## ZMO0747 (DUF3617 family protein) in Zymomonas mobilis

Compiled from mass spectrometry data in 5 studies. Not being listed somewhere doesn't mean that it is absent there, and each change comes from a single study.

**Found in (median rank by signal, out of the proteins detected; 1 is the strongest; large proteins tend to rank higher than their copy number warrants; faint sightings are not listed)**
- cultured cells | no. 1100 of 1600 (1 study)

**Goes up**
- cell pellets of Zymomonas mobilis ZM4 expressing Caulobacter crescentus glycosyl hydrolase GH3; cellobiose-adapted growth vs glucose growth: 8.6-fold (n=3)
- cell pellets of Zymomonas mobilis ZM4 expressing Caulobacter crescentus glycosyl hydrolase GH3; sucrose-adapted growth vs glucose growth: 3.2-fold (n=3)

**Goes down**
- Zymomonas mobilis ZM4 cultures in minimal glucose medium; oxygen exposure for 60 min vs anaerobic time zero: 1.7-fold (n=3)
- Zymomonas mobilis ZM4 cultures in minimal glucose medium; oxygen exposure for 120 min vs anaerobic time zero: 2.9-fold (n=3)
- extracellular fraction (culture supernatant) of Zymomonas mobilis ZM4 expressing Caulobacter crescentus glycosyl hydrolase GH3; cellobiose-adapted growth vs glucose growth: 1.8-fold (n=3)
- Zymomonas mobilis ZM4 cells grown in rich medium with glucose; aerobic vs anaerobic growth, rich medium, growth phase: 1.6-fold (n=3)
- Zymomonas mobilis ZM4 cultures grown anaerobically; 25% hydrolysate vs minimal medium: 1.7-fold (n=3)
- Zymomonas mobilis ZM4 cultures grown anaerobically; 0.15 M isobutanol vs untreated minimal medium: 1.9-fold (n=4)